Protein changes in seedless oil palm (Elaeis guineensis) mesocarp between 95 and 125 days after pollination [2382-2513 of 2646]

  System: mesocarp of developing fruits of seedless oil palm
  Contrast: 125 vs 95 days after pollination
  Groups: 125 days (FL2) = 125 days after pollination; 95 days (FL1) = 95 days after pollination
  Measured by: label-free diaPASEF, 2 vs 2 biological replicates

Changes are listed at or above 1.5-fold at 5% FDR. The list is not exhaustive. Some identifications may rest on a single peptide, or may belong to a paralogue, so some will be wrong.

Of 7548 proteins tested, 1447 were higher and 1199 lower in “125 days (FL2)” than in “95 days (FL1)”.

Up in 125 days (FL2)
  ncbi_105054259, XP_010934049.2 ubiquitin-conjugating enzyme E2 variant 1D | 1.6×, 2/2 agree, q=0.03
  ncbi_105048184, XP_010925706.1 scopoletin glucosyltransferase | 1.6×, 2/2 agree, q=0.03
  ncbi_105032237, XP_010904920.1 probable mitochondrial saccharopine dehydrogenase-like oxidoreductase At5g39410 | 1.6×, 2/2 agree, q=0.02
  ncbi_105059131, XP_010940650.1 3-ketoacyl-CoA thiolase 2, peroxisomal | 1.6×, 2/2 agree, q=0.002
  ncbi_105051972, XP_010930938.1 RNA polymerase II subunit A C-terminal domain phosphatase SSU72 | 1.6×, 2/2 agree, q=0.04
  ncbi_105057492, XP_010938420.1 uncharacterized protein LOC105057492 isoform X1 | 1.6×, 2/2 agree, q=0.002
  ncbi_105056297, XP_010936744.2 LOW QUALITY PROTEIN: formate dehydrogenase, mitochondrial | 1.6×, 2/2 agree, q=0.002
  ncbi_105060664, XP_019701402.1 UDP-glycosyltransferase TURAN isoform X1 | 1.6×, 2/2 agree, q=0.03
  ncbi_105033589, XP_010906753.1 serine carboxypeptidase-like | 1.6×, 2/2 agree, q=0.02
  ncbi_105036375, XP_010910448.1 bifunctional TENA2 protein | 1.6×, 2/2 agree, q=0.009
  ncbi_105058225, XP_010939394.1 uncharacterized protein LOC105058225 | 1.6×, 2/2 agree, q=0.009
  ncbi_105040050, XP_019704242.1 vacuolar protein sorting-associated protein 51 homolog | 1.6×, 2/2 agree, q=0.03
  ncbi_105052647, XP_010931832.1 peroxidase 3 | 1.6×, 2/2 agree, q=0.008
  ncbi_105051723, XP_010930600.1 ran-binding protein M homolog | 1.6×, 2/2 agree, q=0.03
  ncbi_105046280, XP_010923134.1 sedoheptulose-1,7-bisphosphatase, chloroplastic isoform X1 | 1.6×, 2/2 agree, q=0.02
  ncbi_105041156, XP_010916303.1 peptidyl-prolyl cis-trans isomerase FKBP42 isoform X1 | 1.6×, 2/2 agree, q=0.007
  ncbi_105060689, XP_010942794.2 mitochondrial outer membrane protein porin 5 | 1.6×, 2/2 agree, q=0.003
  ncbi_105038843, XP_010913058.1 eukaryotic translation initiation factor 3 subunit H isoform X1 | 1.6×, 2/2 agree, q=0.004
  ncbi_105047899, XP_010925328.1 heat shock 70 kDa protein 14 | 1.6×, 2/2 agree, q=0.002
  ncbi_105055783, XP_010936074.1 glutamyl-tRNA(Gln) amidotransferase subunit B, chloroplastic/mitochondrial isoform X1 | 1.6×, 2/2 agree, q=0.03
  ncbi_105047916, XP_010925352.1 polyadenylate-binding protein 2 | 1.6×, 2/2 agree, q=0.01
  ncbi_105049716, XP_010927754.1 transmembrane emp24 domain-containing protein p24beta2 | 1.6×, 2/2 agree, q=0.02
  ncbi_105056366, XP_010936838.1 transmembrane 9 superfamily member 3 | 1.6×, 2/2 agree, q=0.03
  ncbi_105040902, XP_010915955.1 CLP protease regulatory subunit CLPX1, mitochondrial isoform X1 | 1.6×, 2/2 agree, q=0.03
  ncbi_105047697, XP_010925045.1 myosin-17 isoform X1 | 1.6×, 2/2 agree, q=0.03
  ncbi_105052961, XP_010932248.1 isocitrate dehydrogenase | 1.6×, 2/2 agree, q=0.03
  ncbi_105047871, XP_010925285.1 aromatic aminotransferase ISS1 isoform X1 | 1.6×, 2/2 agree, q=0.02
  ncbi_105036216, XP_010910286.1 mitotic spindle checkpoint protein MAD1 isoform X1 | 1.6×, 2/2 agree, q=0.03
  ncbi_105049746, XP_010927793.1 glycine--tRNA ligase, mitochondrial 1 | 1.6×, 2/2 agree, q=0.002
  ncbi_105057921, XP_010938945.1 vacuolar-sorting receptor 3 | 1.6×, 2/2 agree, q=0.03
  ncbi_105039256, XP_010913644.1 calmodulin-binding protein 60 C | 1.6×, 2/2 agree, q=0.02
  ncbi_105057630, XP_010938591.1 uridine 5'-monophosphate synthase | 1.6×, 2/2 agree, q=0.003
  ncbi_105060084, XP_010941978.1 riboflavin biosynthesis protein PYRD, chloroplastic isoform X1 | 1.6×, 2/2 agree, q=0.03
  ncbi_105047579, XP_010924860.1 splicing factor SF3a60 homolog | 1.6×, 2/2 agree, q=0.01
  ncbi_105032140, XP_010904800.1 sucrose nonfermenting 4-like protein | 1.6×, 2/2 agree, q=0.03
  ncbi_105060911, XP_019701476.1 phosphopantothenate--cysteine ligase 2 isoform X4 | 1.6×, 2/2 agree, q=0.03
  ncbi_105035556, XP_010909449.1 heterogeneous nuclear ribonucleoprotein 1 | 1.6×, 2/2 agree, q=0.03
  ncbi_105046547, XP_010923462.1 ylmG homolog protein 1-2, chloroplastic | 1.6×, 2/2 agree, q=0.04
  ncbi_105052492, XP_010931621.1 electron transfer flavoprotein subunit alpha, mitochondrial isoform X1 | 1.6×, 2/2 agree, q=0.004
  ncbi_105047897, XP_010925323.1 coatomer subunit beta'-1 isoform X1 | 1.6×, 2/2 agree, q=0.02
  ncbi_105053922, XP_010933602.1 ATP-dependent Clp protease proteolytic subunit-related protein 1, chloroplastic | 1.6×, 2/2 agree, q=0.03
  ncbi_105059290, XP_010940839.1 syntaxin-52 | 1.6×, 2/2 agree, q=0.04
  ncbi_105040656, XP_010915593.1 magnesium-chelatase subunit ChlI, chloroplastic | 1.6×, 2/2 agree, q=0.007
  ncbi_105057199, XP_010938006.1 UDP-xylose transporter 3 | 1.6×, 2/2 agree, q=0.03
  ncbi_105042434, XP_010917947.1 uncharacterized protein LOC105042434 | 1.6×, 2/2 agree, q=0.01
  ncbi_105049197, XP_010927065.1 villin-5 isoform X1 | 1.6×, 2/2 agree, q=0.02
  ncbi_105040470, XP_010915312.1 probable protein phosphatase 2C 12 | 1.6×, 2/2 agree, q=0.03
  ncbi_105049542, XP_010927519.1 uncharacterized protein At2g39795, mitochondrial | 1.6×, 2/2 agree, q=0.05
  ncbi_105037932, XP_010911868.1 AUGMIN subunit 7 isoform X1 | 1.6×, 2/2 agree, q=0.04
  ncbi_105051391, XP_010930126.1 probable aspartyl aminopeptidase | 1.6×, 2/2 agree, q=0.009
  ncbi_105058236, XP_010939411.1 bZIP transcription factor 46 isoform X1 | 1.6×, 2/2 agree, q=0.03
  ncbi_105060806, XP_010942945.1 S-adenosyl-L-methionine-dependent tRNA 4-demethylwyosine synthase | 1.6×, 2/2 agree, q=0.02
  ncbi_105046266, XP_010923109.1 26S proteasome non-ATPase regulatory subunit 7 homolog A | 1.6×, 2/2 agree, q=0.005
  ncbi_105038382, XP_010912477.1 long chain acyl-CoA synthetase 9, chloroplastic | 1.6×, 2/2 agree, q=0.03
  ncbi_105051557, XP_019708216.1 NADH dehydrogenase [ubiquinone] 1 beta subcomplex subunit 3-A | 1.6×, 2/2 agree, q=0.006
  ncbi_105034201, XP_010907558.1 probable bifunctional methylthioribulose-1-phosphate dehydratase/enolase-phosphatase E1 | 1.6×, 2/2 agree, q=0.004
  ncbi_105057485, XP_019710414.1 thiamine pyrophosphokinase 1 isoform X1 | 1.6×, 2/2 agree, q=0.04
  ncbi_105036202, XP_010910270.1 plant UBX domain-containing protein 2-like | 1.6×, 2/2 agree, q=0.05
  ncbi_105032472, XP_010905229.1 LOW QUALITY PROTEIN: heterodimeric geranylgeranyl pyrophosphate synthase small subunit, chloroplastic | 1.6×, 2/2 agree, q=0.008
  ncbi_105039983, XP_010914643.1 serine carboxypeptidase-like 26 | 1.6×, 2/2 agree, q=0.007
  ncbi_105059313, XP_019711054.1 bifunctional UDP-glucose 4-epimerase and UDP-xylose 4-epimerase 1 isoform X1 | 1.6×, 2/2 agree, q=0.02
  ncbi_105038432, XP_010912546.1 uncharacterized protein LOC105038432 | 1.6×, 2/2 agree, q=0.04
  ncbi_109505979, XP_019706747.1 LYR motif-containing protein 4B | 1.6×, 2/2 agree, q=0.01
  ncbi_105049860, XP_010927937.1 alanine--tRNA ligase | 1.6×, 2/2 agree, q=0.004
  ncbi_105039615, XP_010914125.1 calmodulin-binding protein 60 B | 1.6×, 2/2 agree, q=0.02
  ncbi_105050927, XP_019707589.1 transcription initiation factor TFIID subunit 10 | 1.6×, 2/2 agree, q=0.03

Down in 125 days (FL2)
  ncbi_105042877, XP_010918531.1 salutaridine reductase, partial | 1.6×, 2/2 agree, q=0.004
  ncbi_105056484, XP_010937004.1 wiskott-Aldrich syndrome protein homolog 1 isoform X1 | 1.6×, 2/2 agree, q=0.03
  ncbi_105046609, XP_010923554.1 mediator of RNA polymerase II transcription subunit 25 isoform X1 | 1.5×, 2/2 agree, q=0.02
  ncbi_105035941, XP_010909959.1 thylakoid lumenal 16.5 kDa protein, chloroplastic isoform X1 | 1.5×, 2/2 agree, q=0.002
  ncbi_105053479, XP_010932965.1 protein STRICTOSIDINE SYNTHASE-LIKE 3 | 1.5×, 2/2 agree, q=0.01
  ncbi_105048600, XP_010926248.1 apoptotic chromatin condensation inducer in the nucleus isoform X1 | 1.5×, 2/2 agree, q=0.03
  ncbi_105047670, XP_010925008.1 V-type proton ATPase subunit B 2 isoform X1 | 1.5×, 2/2 agree, q=0.002
  ncbi_105056983, XP_010937696.1 ras-related protein RABE1c isoform X1 | 1.5×, 2/2 agree, q=0.04
  ncbi_105041905, XP_010917276.1 universal stress protein PHOS32 | 1.5×, 2/2 agree, q=0.03
  ncbi_105034446, XP_010907926.1 SUN domain-containing protein 2 | 1.5×, 2/2 agree, q=0.04
  ncbi_105047946, XP_010925404.1 RNA-binding protein 1 isoform X1 | 1.5×, 2/2 agree, q=0.03
  ncbi_105046709, XP_010923679.1 kxDL motif-containing protein 1 isoform X1 | 1.5×, 2/2 agree, q=0.02
  ncbi_105043270, XP_010919055.1 pectinesterase inhibitor 9 | 1.5×, 2/2 agree, q=0.02
  ncbi_105059662, XP_010941346.2 uncharacterized protein LOC105059662 | 1.5×, 2/2 agree, q=0.01
  ncbi_105059638, XP_010941315.1 synaptotagmin-2-like | 1.5×, 2/2 agree, q=0.05
  ncbi_105045999, XP_010922769.1 bifunctional nuclease 2 isoform X1 | 1.5×, 2/2 agree, q=0.03
  ncbi_105059321, XP_010940880.1 RHOMBOID-like protein 2 isoform X1 | 1.5×, 2/2 agree, q=0.04
  ncbi_105059069, XP_010940533.1 superoxide dismutase | 1.5×, 2/2 agree, q=0.006
  ncbi_105032325, XP_010905043.1 serine carboxypeptidase II-2 | 1.5×, 2/2 agree, q=0.009
  ncbi_105046562, XP_010923488.1 tryptophan synthase alpha chain | 1.5×, 2/2 agree, q=0.002
  ncbi_105048691, XP_010926399.1 red chlorophyll catabolite reductase | 1.5×, 2/2 agree, q=0.03
  ncbi_105056447, XP_010936947.1 protein ELF4-LIKE 4 | 1.5×, 2/2 agree, q=0.02
  ncbi_105033266, XP_010906297.1 uncharacterized protein LOC105033266 | 1.5×, 2/2 agree, q=0.05
  ncbi_105053402, XP_010932832.1 stem-specific protein TSJT1 | 1.5×, 2/2 agree, q=0.01
  ncbi_105044506, XP_010920738.1 60S ribosomal protein L35 | 1.5×, 2/2 agree, q=0.02
  ncbi_105054857, XP_010934775.1 LOW QUALITY PROTEIN: uncharacterized protein LOC105054857 | 1.5×, 2/2 agree, q=0.03
  ncbi_105034479, XP_010907964.1 putative phosphatidylglycerol/phosphatidylinositol transfer protein DDB_G0282179 | 1.5×, 2/2 agree, q=0.002
  ncbi_105041435, XP_010916710.1 cytochrome c oxidase subunit 6b-1 | 1.5×, 2/2 agree, q=0.002
  ncbi_105058085, XP_010939176.1 phosphoserine phosphatase, chloroplastic isoform X1 | 1.5×, 2/2 agree, q=0.02
  ncbi_105048609, XP_010926263.1 probable protein phosphatase 2C BIPP2C1 | 1.5×, 2/2 agree, q=0.02
  ncbi_105050749, XP_010929184.1 probable steroid-binding protein 3 | 1.5×, 2/2 agree, q=0.007
  ncbi_105045680, XP_010922346.1 selenoprotein H | 1.5×, 2/2 agree, q=0.01
  ncbi_105048221, XP_010925766.1 hydroquinone glucosyltransferase | 1.5×, 2/2 agree, q=0.003
  ncbi_105044573, XP_010920809.1 ran-binding protein 1 homolog b | 1.5×, 2/2 agree, q=0.003
  ncbi_105061111, XP_010943371.1 subtilisin-like protease SBT1.2 | 1.5×, 2/2 agree, q=0.004
  ncbi_105034830, XP_010908428.1 ascorbate-specific transmembrane electron transporter 2 | 1.5×, 2/2 agree, q=0.05
  ncbi_105046458, XP_010923360.1 DNA-binding protein DDB_G0278111 | 1.5×, 2/2 agree, q=0.04
  ncbi_105056221, XP_029123718.1 ribose-phosphate pyrophosphokinase 4 isoform X1 | 1.5×, 2/2 agree, q=0.04
  ncbi_105042939, XP_010918614.1 vacuolar protein sorting-associated protein 24 homolog 1 | 1.5×, 2/2 agree, q=0.01
  ncbi_105051528, XP_010930319.1 2-dehydro-3-deoxyphosphooctonate aldolase | 1.5×, 2/2 agree, q=0.002
  ncbi_105060572, XP_010942646.1 GLABRA2 expression modulator | 1.5×, 2/2 agree, q=0.02
  ncbi_105041258, XP_010916442.1 probable calcium-binding protein CML18 | 1.5×, 2/2 agree, q=0.004
  ncbi_105035653, XP_010909580.1 heavy metal-associated isoprenylated plant protein 39 | 1.5×, 2/2 agree, q=0.02
  ncbi_105055981, XP_010936331.1 40S ribosomal protein S19-3 | 1.5×, 2/2 agree, q=0.04
  ncbi_105044014, XP_010920085.1 translation initiation factor IF3-1, mitochondrial | 1.5×, 2/2 agree, q=0.03
  ncbi_105057967, XP_010939012.1 serine carboxypeptidase-like 17 isoform X1 | 1.5×, 2/2 agree, q=0.002
  ncbi_105052408, XP_010931512.1 oxygen-evolving enhancer protein 3-2, chloroplastic | 1.5×, 2/2 agree, q=0.005
  ncbi_105047317, XP_010924497.1 far upstream element-binding protein 1 | 1.5×, 2/2 agree, q=0.002
  ncbi_109505728, XP_019705405.1 mitochondrial import receptor subunit TOM9-2 | 1.5×, 2/2 agree, q=0.007
  ncbi_105045532, XP_019705875.1 uncharacterized protein At4g28440-like isoform X1 | 1.5×, 2/2 agree, q=0.02
  ncbi_105053973, XP_010933631.1 uncharacterized protein LOC105053973 | 1.5×, 2/2 agree, q=0.01
  ncbi_105044059, XP_029120068.1 26S proteasome non-ATPase regulatory subunit 4 homolog isoform X1 | 1.5×, 2/2 agree, q=0.005
  ncbi_105043906, XP_029120028.1 uncharacterized protein LOC105043906 | 1.5×, 2/2 agree, q=0.03
  ncbi_105060842, XP_019701439.1 pentatricopeptide repeat-containing protein At3g62470, mitochondrial | 1.5×, 2/2 agree, q=0.04
  ncbi_105039485, XP_010913950.1 ADP,ATP carrier protein 1, mitochondrial | 1.5×, 2/2 agree, q=0.002
  ncbi_105047069, XP_010924162.1 uncharacterized protein LOC105047069 isoform X1 | 1.5×, 2/2 agree, q=0.01
  ncbi_105036871, XP_010910896.1 40S ribosomal protein S7 | 1.5×, 2/2 agree, q=0.007
  ncbi_105042023, XP_010917427.1 peroxiredoxin Q, chloroplastic | 1.5×, 2/2 agree, q=0.04
  ncbi_105050902, XP_010929423.1 glucan endo-1,3-beta-glucosidase 6 | 1.5×, 2/2 agree, q=0.02
  ncbi_105034565, XP_010908076.1 ADP-ribosylation factor GTPase-activating protein AGD4 isoform X1 | 1.5×, 2/2 agree, q=0.02
  ncbi_105060093, XP_010941989.1 cyclin-T1-3 | 1.5×, 2/2 agree, q=0.03
  ncbi_105038223, XP_019703901.1 uncharacterized protein LOC105038223 | 1.5×, 2/2 agree, q=0.04
  ncbi_105055075, XP_010935084.1 probable 4-hydroxy-tetrahydrodipicolinate reductase 1, chloroplastic | 1.5×, 2/2 agree, q=0.005
  ncbi_105038278, XP_010912333.2 small RNA-binding protein 11, chloroplastic | 1.5×, 2/2 agree, q=0.02
  ncbi_105033755, XP_010906967.1 subtilisin-like protease SBT1.2 | 1.5×, 2/2 agree, q=0.003
  ncbi_12079388, YP_006073099.1 photosystem II protein D2 | 1.5×, 2/2 agree, q=0.009